APRT (adenine phosphoribosyltransferase), Sus scrofa

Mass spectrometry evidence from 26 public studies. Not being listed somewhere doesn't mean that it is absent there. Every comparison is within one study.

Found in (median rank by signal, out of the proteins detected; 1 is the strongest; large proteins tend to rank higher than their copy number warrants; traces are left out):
* pancreas	no. 800 of 6500 (2 studies, 390 to 1200)
* pituitary gland	no. 900 of 6400 (1 study)
* kidney	no. 660 of 3300 (1 study)
* lung	no. 670 of 2800 (2 studies, 520 to 830)
* lung	no. 1000 of 4200 (2 studies, 920 to 1100)
* lung upper lobe	no. 930 of 2900 (1 study)
* pancreatic ductal organoids	no. 1600 of 8300 (1 study)
* small intestine submucosa	no. 630 of 1300 (1 study)
* lung lower lobe	no. 990 of 3200 (1 study)
* granulosa cells	no. 1200 of 4300 (1 study)
* liver	no. 1100 of 3700 (2 studies, 1100 to 1200)
* heart left ventricle	no. 1200 of 3500 (1 study)
* heart	no. 1100 of 2400 (1 study)
* sperm	no. 890 of 1500 (2 studies, 680 to 1100)
* IPEC-J2 cells (Sus scrofa with Salmonella enterica)	no. 1100 of 2100 (1 study)
* peripheral blood mononuclear cells	no. 1300 of 2800 (1 study)
* IPEC-J2 cells	no. 1100 of 2000 (1 study)
* cerebral cortex	no. 1700 of 4600 (1 study)
* longissimus dorsi muscle	no. 1900 of 5100 (1 study)
* caudate nucleus	no. 2000 of 5100 (1 study)
* airway leukocytes	no. 1400 of 2400 (1 study)
* stomach pylorus	no. 1800 of 3000 (1 study)
* jejunum	no. 2000 of 3500 (1 study)
* skeletal muscle	no. 1900 of 3000 (1 study)
* endometrium	no. 2700 of 5100 (1 study)
* anterior pituitary cells	no. 4000 of 6400 (1 study)

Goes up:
* skeletal muscle (tibialis cranialis) of 3.5-month-old pigs; Duchenne muscular dystrophy model (DMD exon 52 deletion) vs wild type: 2.1x (n=3)

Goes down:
* longissimus dorsi muscle of large-body Lijiang pigs; 6 months vs 0 months old, large-body Lijiang pigs: 2.3x (n=3)